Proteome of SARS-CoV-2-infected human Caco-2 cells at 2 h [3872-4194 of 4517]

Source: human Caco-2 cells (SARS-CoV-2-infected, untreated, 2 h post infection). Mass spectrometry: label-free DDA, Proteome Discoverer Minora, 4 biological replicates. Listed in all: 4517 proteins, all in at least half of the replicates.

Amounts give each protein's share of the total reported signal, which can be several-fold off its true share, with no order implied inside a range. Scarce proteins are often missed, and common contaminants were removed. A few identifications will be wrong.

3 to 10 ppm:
Gene name,Accession,Description
ABRAXAS2,Q15018,BRISC complex subunit Abraxas 2
ACY3,Q96HD9,N-acyl-aromatic-L-amino acid amidohydrolase (carboxylate-forming)
AFG2A,Q8NB90,ATPase family gene 2 protein homolog A
AGO2,Q9UKV8,Protein argonaute-2
AGTRAP,Q6RW13,Type-1 angiotensin II receptor-associated protein
AIFM2,Q9BRQ8,Ferroptosis suppressor protein 1
AJUBA,Q96IF1,LIM domain-containing protein ajuba
AKT1,P31749,RAC-alpha serine/threonine-protein kinase
AKT2,P31751,RAC-beta serine/threonine-protein kinase
ALG13,Q9NP73,UDP-N-acetylglucosamine transferase subunit ALG13
AMPD2,Q01433,AMP deaminase 2
ANAPC5,Q9UJX4,Anaphase-promoting complex subunit 5
ANKRD28,O15084,Serine/threonine-protein phosphatase 6 regulatory ankyrin repeat subunit A
AP1M2,Q9Y6Q5,AP-1 complex subunit mu-2
APP,P05067,Amyloid-beta precursor protein
ARFGAP3,Q9NP61,ADP-ribosylation factor GTPase-activating protein 3
ARFRP1,Q13795,ADP-ribosylation factor-related protein 1
ARIH2,O95376,E3 ubiquitin-protein ligase ARIH2
ARL6IP4,Q66PJ3,ADP-ribosylation factor-like protein 6-interacting protein 4
ARMC8,Q8IUR7,Armadillo repeat-containing protein 8
ARRDC1,Q8N5I2,Arrestin domain-containing protein 1
ASRGL1,Q7L266,Isoaspartyl peptidase/L-asparaginase
ATG5,Q9H1Y0,Autophagy protein 5
ATG7,O95352,Ubiquitin-like modifier-activating enzyme ATG7
ATP11A,P98196,Phospholipid-transporting ATPase IH
ATP11B,Q9Y2G3,Phospholipid-transporting ATPase IF
ATP6V0A2,Q9Y487,V-type proton ATPase 116 kDa subunit a 2
BABAM1,Q9NWV8,BRISC and BRCA1-A complex member 1
BCL7B,Q9BQE9,B-cell CLL/lymphoma 7 protein family member B
BET1L,Q9NYM9,BET1-like protein
BOD1,Q96IK1,Biorientation of chromosomes in cell division protein 1
C15orf40,Q8WUR7,UPF0235 protein C15orf40
C2CD5,Q86YS7,C2 domain-containing protein 5
C5orf22,Q49AR2,UPF0489 protein C5orf22
C5orf24,Q7Z6I8,UPF0461 protein C5orf24
C8orf33,Q9H7E9,UPF0488 protein C8orf33
CAPN5,O15484,Calpain-5
CBLL1,Q75N03,E3 ubiquitin-protein ligase Hakai
CBR4,Q8N4T8,3-oxoacyl-[acyl-carrier-protein] reductase
CCDC93,Q567U6,Coiled-coil domain-containing protein 93
CCNYL1,Q8N7R7,Cyclin-Y-like protein 1
CDC42BPB,Q9Y5S2,Serine/threonine-protein kinase MRCK beta
CENPH,Q9H3R5,Centromere protein H
CEPT1,Q9Y6K0,Choline/ethanolaminephosphotransferase 1
CERS5,Q8N5B7,Ceramide synthase 5
CKS2,P33552,Cyclin-dependent kinases regulatory subunit 2
CLMN,Q96JQ2,Calmin
CNNM4,Q6P4Q7,Metal transporter CNNM4
COMMD2,Q86X83,COMM domain-containing protein 2
CORO7,P57737,Coronin-7
CREB1,P16220,Cyclic AMP-responsive element-binding protein 1
CXorf38,Q8TB03,Uncharacterized protein CXorf38
DCAF8,Q5TAQ9,DDB1- and CUL4-associated factor 8
DCTN5,Q9BTE1,Dynactin subunit 5
DERPC,P0CG12,Decreased expression in renal and prostate cancer protein
DGUOK,Q16854,"Deoxyguanosine kinase, mitochondrial"
DHTKD1,Q96HY7,2-oxoadipate dehydrogenase complex component E1
DHX57,Q6P158,Putative ATP-dependent RNA helicase DHX57
DMAC2,Q9NW81,Distal membrane-arm assembly complex protein 2
DMAC2L,Q99766,"ATP synthase subunit s, mitochondrial"
DNAJC1,Q96KC8,DnaJ homolog subfamily C member 1
DTX3L,Q8TDB6,E3 ubiquitin-protein ligase DTX3L
DUS3L,Q96G46,tRNA-dihydrouridine(47) synthase [NAD(P)(+)]-like
ECT2,Q9H8V3,Protein ECT2
EHBP1,Q8NDI1,EH domain-binding protein 1
EHMT2,Q96KQ7,Histone-lysine N-methyltransferase EHMT2
EIF4EBP2,Q13542,Eukaryotic translation initiation factor 4E-binding protein 2
EMC3,Q9P0I2,ER membrane protein complex subunit 3
ENPP1,P22413,Ectonucleotide pyrophosphatase/phosphodiesterase family member 1
ERLEC1,Q96DZ1,Endoplasmic reticulum lectin 1
ESRP2,Q9H6T0,Epithelial splicing regulatory protein 2
EXOC8,Q8IYI6,Exocyst complex component 8
FAM114A2,Q9NRY5,Protein FAM114A2
FAM118A,Q9NWS6,Protein FAM118A
FAM234A,Q9H0X4,Protein FAM234A
FARP2,O94887,"FERM, ARHGEF and pleckstrin domain-containing protein 2"
FARS2,O95363,"Phenylalanine--tRNA ligase, mitochondrial"
FAT1,Q14517,Protocadherin Fat 1
FBXO7,Q9Y3I1,F-box only protein 7
FCGRT,P55899,IgG receptor FcRn large subunit p51
FERMT1,Q9BQL6,Fermitin family homolog 1
FGFR4,P22455,Fibroblast growth factor receptor 4
FHOD1,Q9Y613,FH1/FH2 domain-containing protein 1
FYTTD1,Q96QD9,UAP56-interacting factor
GABARAPL2,P60520,Gamma-aminobutyric acid receptor-associated protein-like 2
GCLM,P48507,Glutamate--cysteine ligase regulatory subunit
GLMN,Q92990,Glomulin
GNAI2,P04899,Guanine nucleotide-binding protein G(i) subunit alpha-2
GPATCH8,Q9UKJ3,G patch domain-containing protein 8
GPR89B,P0CG08,Golgi pH regulator B
GTF2H3,Q13889,General transcription factor IIH subunit 3
HAUS1,Q96CS2,HAUS augmin-like complex subunit 1
HSCB,Q8IWL3,Iron-sulfur cluster co-chaperone protein HscB
INTS11,Q5TA45,Integrator complex subunit 11
INTS14,Q96SY0,Integrator complex subunit 14
INTS5,Q6P9B9,Integrator complex subunit 5
ITFG1,Q8TB96,T-cell immunomodulatory protein
ITM2B,Q9Y287,Integral membrane protein 2B
ITPKA,P23677,Inositol-trisphosphate 3-kinase A
KDSR,Q06136,3-ketodihydrosphingosine reductase
KIAA1217,Q5T5P2,Sickle tail protein homolog
KIDINS220,Q9ULH0,Kinase D-interacting substrate of 220 kDa
KLHDC4,Q8TBB5,Kelch domain-containing protein 4
KRAS,P01116,GTPase KRas
KRI1,Q8N9T8,Protein KRI1 homolog
LGMN,Q99538,Legumain
LPIN3,Q9BQK8,Phosphatidate phosphatase LPIN3
LRCH1,Q9Y2L9,Leucine-rich repeat and calponin homology domain-containing protein 1
LYN,P07948,Tyrosine-protein kinase Lyn
LYPLAL1,Q5VWZ2,Lysophospholipase-like protein 1
MAP4K4,O95819,Mitogen-activated protein kinase kinase kinase kinase 4
MEST,Q5EB52,Mesoderm-specific transcript homolog protein
MLYCD,O95822,"Malonyl-CoA decarboxylase, mitochondrial"
MOCS3,O95396,Adenylyltransferase and sulfurtransferase MOCS3
MRPS21,P82921,Small ribosomal subunit protein bS21m
MRS2,Q9HD23,"Magnesium transporter MRS2 homolog, mitochondrial"
MSH3,P20585,DNA mismatch repair protein Msh3
MSI1,O43347,RNA-binding protein Musashi homolog 1
MSTO1,Q9BUK6,Protein misato homolog 1
NAA30,Q147X3,N-alpha-acetyltransferase 30
NAA38,Q9BRA0,"N-alpha-acetyltransferase 38, NatC auxiliary subunit"
NBN,O60934,Nibrin
NDUFA7,O95182,NADH dehydrogenase [ubiquinone] 1 alpha subcomplex subunit 7
NDUFAF1,Q9Y375,"Complex I intermediate-associated protein 30, mitochondrial"
NDUFB4,O95168,NADH dehydrogenase [ubiquinone] 1 beta subcomplex subunit 4
NECAP1,Q8NC96,Adaptin ear-binding coat-associated protein 1
NHERF2,Q15599,Na(+)/H(+) exchange regulatory cofactor NHE-RF2
NIPBL,Q6KC79,Nipped-B-like protein
NPC1,O15118,NPC intracellular cholesterol transporter 1
NRAS,P01111,GTPase NRas
NSRP1,Q9H0G5,Nuclear speckle splicing regulatory protein 1
NSUN4,Q96CB9,5-cytosine rRNA methyltransferase NSUN4
NTHL1,P78549,Endonuclease III-like protein 1
NUDT12,Q9BQG2,NAD-capped RNA hydrolase NUDT12
ORMDL2,Q53FV1,ORM1-like protein 2
OSBPL11,Q9BXB4,Oxysterol-binding protein-related protein 11
OXSM,Q9NWU1,"3-oxoacyl-[acyl-carrier-protein] synthase, mitochondrial"
PANX1,Q96RD7,Pannexin-1
PARP9,Q8IXQ6,Protein mono-ADP-ribosyltransferase PARP9
PARS2,Q7L3T8,"Probable proline--tRNA ligase, mitochondrial"
PDP1,Q9P0J1,"[Pyruvate dehydrogenase [acetyl-transferring]]-phosphatase 1, mitochondrial"
PLLP,Q9Y342,Plasmolipin
PLPP1,O14494,Phospholipid phosphatase 1
POGLUT1,Q8NBL1,Protein O-glucosyltransferase 1
POLRMT,O00411,"DNA-directed RNA polymerase, mitochondrial"
POP4,O95707,Ribonuclease P protein subunit p29
POU2F1,P14859,"POU domain, class 2, transcription factor 1"
PPP6R1,Q9UPN7,Serine/threonine-protein phosphatase 6 regulatory subunit 1
PRKAB1,Q9Y478,5'-AMP-activated protein kinase subunit beta-1
PRKCA,P17252,Protein kinase C alpha type
PTBP2,Q9UKA9,Polypyrimidine tract-binding protein 2
PTDSS1,P48651,Phosphatidylserine synthase 1
PTK2,Q05397,Focal adhesion kinase 1
PTPN9,P43378,Tyrosine-protein phosphatase non-receptor type 9
PUM2,Q8TB72,Pumilio homolog 2
Q6ZSR9,Q6ZSR9,Uncharacterized protein FLJ45252
RAB20,Q9NX57,Ras-related protein Rab-20
RABAC1,Q9UI14,Prenylated Rab acceptor protein 1
RALGAPB,Q86X10,Ral GTPase-activating protein subunit beta
RBM5,P52756,RNA-binding protein 5
RBMX2,Q9Y388,"RNA-binding motif protein, X-linked 2"
RCC1L,Q96I51,RCC1-like G exchanging factor-like protein
RCE1,Q9Y256,CAAX prenyl protease 2
RETREG2,Q8NC44,Reticulophagy regulator 2
RFT1,Q96AA3,Man(5)GlcNAc(2)-PP-dolichol translocation protein RFT1
RIPK1,Q13546,Receptor-interacting serine/threonine-protein kinase 1
RNASET2,O00584,Ribonuclease T2
RNF2,Q99496,E3 ubiquitin-protein ligase RING2
RNF7,Q9UBF6,RING-box protein 2
RPP38,P78345,Ribonuclease P protein subunit p38
RPP40,O75818,Ribonuclease P protein subunit p40
RPRD1A,Q96P16,Regulation of nuclear pre-mRNA domain-containing protein 1A
RPS6KA4,O75676,Ribosomal protein S6 kinase alpha-4
RPUSD4,Q96CM3,"Pseudouridylate synthase RPUSD4, mitochondrial"
RRAGC,Q9HB90,Ras-related GTP-binding protein C
RSRC1,Q96IZ7,Serine/Arginine-related protein 53
SAP130,Q9H0E3,Histone deacetylase complex subunit SAP130
SAP30,O75446,Histone deacetylase complex subunit SAP30
SCFD2,Q8WU76,Sec1 family domain-containing protein 2
SCPEP1,Q9HB40,Retinoid-inducible serine carboxypeptidase
SDSL,Q96GA7,Serine dehydratase-like
SIAE,Q9HAT2,Sialate O-acetylesterase
SIL1,Q9H173,Nucleotide exchange factor SIL1
SLC12A7,Q9Y666,Solute carrier family 12 member 7
SLC25A19,Q9HC21,Mitochondrial thiamine pyrophosphate carrier
SLC35F2,Q8IXU6,Solute carrier family 35 member F2
SLC43A2,Q8N370,Large neutral amino acids transporter small subunit 4
SLCO2B1,O94956,Solute carrier organic anion transporter family member 2B1
SMARCA1,P28370,SWI/SNF-related matrix-associated actin-dependent regulator of chromatin subfamily A member 1
SMPDL3B,Q92485,Acid sphingomyelinase-like phosphodiesterase 3b
SNRNP27,Q8WVK2,U4/U6.U5 small nuclear ribonucleoprotein 27 kDa protein
SPECC1L,Q69YQ0,Cytospin-A
SPG21,Q9NZD8,Maspardin
STAU2,Q9NUL3,Double-stranded RNA-binding protein Staufen homolog 2
SUGP1,Q8IWZ8,SURP and G-patch domain-containing protein 1
SUMO3,P55854,Small ubiquitin-related modifier 3
SUN2,Q9UH99,SUN domain-containing protein 2
SUZ12,Q15022,Polycomb protein SUZ12
SYNRG,Q9UMZ2,Synergin gamma
TAF12,Q16514,Transcription initiation factor TFIID subunit 12
TAF9,Q16594,Transcription initiation factor TFIID subunit 9
TBC1D22A,Q8WUA7,TBC1 domain family member 22A
TEAD1,P28347,Transcriptional enhancer factor TEF-1
TGFBI,Q15582,Transforming growth factor-beta-induced protein ig-h3
THEM4,Q5T1C6,Acyl-coenzyme A thioesterase THEM4
TIMM22,Q9Y584,Mitochondrial import inner membrane translocase subunit Tim22
TMEM87A,Q8NBN3,Transmembrane protein 87A
TOR1B,O14657,Torsin-1B
TP53BP2,Q13625,Apoptosis-stimulating of p53 protein 2
TRAFD1,O14545,TRAF-type zinc finger domain-containing protein 1
TTC13,Q8NBP0,Tetratricopeptide repeat protein 13
TTC4,O95801,Tetratricopeptide repeat protein 4
TUBB3,Q13509,Tubulin beta-3 chain
UBAC1,Q9BSL1,Ubiquitin-associated domain-containing protein 1
UBE2G1,P62253,Ubiquitin-conjugating enzyme E2 G1
UQCC6,Q69YU5,Ubiquinol-cytochrome c reductase complex assembly factor 6
URB2,Q14146,Unhealthy ribosome biogenesis protein 2 homolog
VPS37B,Q9H9H4,Vacuolar protein sorting-associated protein 37B
WDR26,Q9H7D7,WD repeat-containing protein 26
WDR59,Q6PJI9,GATOR2 complex protein WDR59
WDR70,Q9NW82,WD repeat-containing protein 70
ZC3H13,Q5T200,Zinc finger CCCH domain-containing protein 13
ZFAND2B,Q8WV99,AN1-type zinc finger protein 2B
ZNF593,O00488,Zinc finger protein 593
ZNF598,Q86UK7,E3 ubiquitin-protein ligase ZNF598
ZNF830,Q96NB3,Zinc finger protein 830
ZNHIT3,Q15649,Zinc finger HIT domain-containing protein 3
ZWINT,O95229,Outer kinetochore KNL1 complex subunit ZWINT

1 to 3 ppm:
Gene name,Protein id,Name
ACBD5,Q5T8D3,Acyl-CoA-binding domain-containing protein 5
ACBD6,Q9BR61,Acyl-CoA-binding domain-containing protein 6
AGPAT3,Q9NRZ7,1-acyl-sn-glycerol-3-phosphate acyltransferase gamma
AGPAT5,Q9NUQ2,1-acyl-sn-glycerol-3-phosphate acyltransferase epsilon
AKT1S1,Q96B36,Proline-rich AKT1 substrate 1
ALG8,Q9BVK2,"Dolichyl pyrophosphate Glc1Man9GlcNAc2 alpha-1,3-glucosyltransferase"
ANAPC4,Q9UJX5,Anaphase-promoting complex subunit 4
ANKLE2,Q86XL3,Ankyrin repeat and LEM domain-containing protein 2
ANKS1A,Q92625,Ankyrin repeat and SAM domain-containing protein 1A
ARFGEF1,Q9Y6D6,Brefeldin A-inhibited guanine nucleotide-exchange protein 1
AS3MT,Q9HBK9,Arsenite methyltransferase
ASDURF,L0R819,ASNSD1 upstream open reading frame protein
ATP7B,P35670,Copper-transporting ATPase 2
ATRX,P46100,Transcriptional regulator ATRX
BMI1,P35226,Polycomb complex protein BMI-1
C1orf50,Q9BV19,Uncharacterized protein C1orf50
CAB39L,Q9H9S4,Calcium-binding protein 39-like
CASC3,O15234,Protein CASC3
CCDC117,Q8IWD4,Coiled-coil domain-containing protein 117
CDC42EP1,Q00587,Cdc42 effector protein 1
CPNE5,Q9HCH3,Copine-5
CTU2,Q2VPK5,Cytoplasmic tRNA 2-thiolation protein 2
CYP20A1,Q6UW02,Cytochrome P450 20A1
DST,Q03001,Dystonin
ENDOG,Q14249,"Endonuclease G, mitochondrial"
FAM76B,Q5HYJ3,Protein FAM76B
FHL2,Q14192,Four and a half LIM domains protein 2
FUCA1,P04066,Tissue alpha-L-fucosidase
GCC2,Q8IWJ2,GRIP and coiled-coil domain-containing protein 2
GLA,P06280,Alpha-galactosidase A
HDDC3,Q8N4P3,"Guanosine-3',5'-bis(diphosphate) 3'-pyrophosphohydrolase MESH1"
HLA-B,P01889,"HLA class I histocompatibility antigen, B alpha chain"
HNF1B,P35680,Hepatocyte nuclear factor 1-beta
HSD17B2,P37059,17-beta-hydroxysteroid dehydrogenase type 2
HSPA2,P54652,Heat shock-related 70 kDa protein 2
INTS1,Q8N201,Integrator complex subunit 1
INTS10,Q9NVR2,Integrator complex subunit 10
INTS4,Q96HW7,Integrator complex subunit 4
KAT8,Q9H7Z6,Histone acetyltransferase KAT8
KLC2,Q9H0B6,Kinesin light chain 2
KNOP1,Q1ED39,Lysine-rich nucleolar protein 1
MAN1A1,P33908,"Mannosyl-oligosaccharide 1,2-alpha-mannosidase IA"
MED18,Q9BUE0,Mediator of RNA polymerase II transcription subunit 18
MED19,A0JLT2,Mediator of RNA polymerase II transcription subunit 19
METTL15,A6NJ78,12S rRNA N(4)-cytidine methyltransferase METTL15
MON2,Q7Z3U7,Protein MON2 homolog
MOSPD2,Q8NHP6,Motile sperm domain-containing protein 2
MYO5B,Q9ULV0,Unconventional myosin-Vb
NCAPH2,Q6IBW4,Condensin-2 complex subunit H2
NCK2,O43639,Cytoplasmic protein NCK2
NCOR1,O75376,Nuclear receptor corepressor 1
NDUFS6,O75380,"NADH dehydrogenase [ubiquinone] iron-sulfur protein 6, mitochondrial"
NMNAT1,Q9HAN9,Nicotinamide/nicotinic acid mononucleotide adenylyltransferase 1
NRBF2,Q96F24,Nuclear receptor-binding factor 2
NUDCD3,Q8IVD9,NudC domain-containing protein 3
NUDT15,Q9NV35,Nucleotide triphosphate diphosphatase NUDT15
P3H1,Q32P28,Prolyl 3-hydroxylase 1
PHKA2,P46019,"Phosphorylase b kinase regulatory subunit alpha, liver isoform"
PHRF1,Q9P1Y6,PHD and RING finger domain-containing protein 1
PISD,Q9UG56,"Phosphatidylserine decarboxylase proenzyme, mitochondrial"
POLA1,P09884,DNA polymerase alpha catalytic subunit
POLR3A,O14802,DNA-directed RNA polymerase III subunit RPC1
PPIL2,Q13356,RING-type E3 ubiquitin-protein ligase PPIL2
PPP2R5A,Q15172,Serine/threonine-protein phosphatase 2A 56 kDa regulatory subunit alpha isoform
PTGR3,Q8N4Q0,Prostaglandin reductase 3
PTP4A2,Q12974,Protein tyrosine phosphatase type IVA 2
PUM1,Q14671,Pumilio homolog 1
QRSL1,Q9H0R6,"Glutamyl-tRNA(Gln) amidotransferase subunit A, mitochondrial"
RAB3D,O95716,Ras-related protein Rab-3D
RELL1,Q8IUW5,RELT-like protein 1
RNF128,Q8TEB7,E3 ubiquitin-protein ligase RNF128
RNF213,Q63HN8,E3 ubiquitin-protein ligase RNF213
ROR1,Q01973,Inactive tyrosine-protein kinase transmembrane receptor ROR1
RPTOR,Q8N122,Regulatory-associated protein of mTOR
RTL8C,A6ZKI3,Retrotransposon Gag-like protein 8C
SCAMP1,O15126,Secretory carrier-associated membrane protein 1
SINHCAF,Q9NP50,SIN3-HDAC complex-associated factor
SLAIN2,Q9P270,SLAIN motif-containing protein 2
SLC1A1,P43005,Excitatory amino acid transporter 3
SNX17,Q15036,Sorting nexin-17
SORBS2,O94875,Sorbin and SH3 domain-containing protein 2
SOX9,P48436,Transcription factor SOX-9
STK3,Q13188,Serine/threonine-protein kinase 3
SULT1C2,O00338,Sulfotransferase 1C2
SURF1,Q15526,Surfeit locus protein 1
TCEAL4,Q96EI5,Transcription elongation factor A protein-like 4
TEFM,Q96QE5,"Transcription elongation factor, mitochondrial"
TMEM30B,Q3MIR4,Cell cycle control protein 50B
TRIM24,O15164,Transcription intermediary factor 1-alpha
TRIM71,Q2Q1W2,E3 ubiquitin-protein ligase TRIM71
URGCP,Q8TCY9,Up-regulator of cell proliferation
WDR76,Q9H967,WD repeat-containing protein 76
WRAP53,Q9BUR4,Telomerase Cajal body protein 1
YIPF3,Q9GZM5,Protein YIPF3
ZNF687,Q8N1G0,Zinc finger protein 687